Title: Kars1 (Lysine--tRNA ligase), Cricetulus griseus

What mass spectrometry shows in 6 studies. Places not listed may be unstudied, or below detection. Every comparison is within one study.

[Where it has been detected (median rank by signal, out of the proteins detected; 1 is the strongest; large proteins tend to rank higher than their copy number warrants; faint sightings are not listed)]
CHO-K1 cells | #200 of 3700 (4 studies, 140 to 320)
CHO-K1GS cells | #300 of 4700 (1 study)
V79 cells | #1100 of 2200 (1 study)

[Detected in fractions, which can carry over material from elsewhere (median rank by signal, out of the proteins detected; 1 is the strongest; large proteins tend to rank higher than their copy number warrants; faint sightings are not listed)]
CHO cells, culture medium | #160 of 1400 (1 study)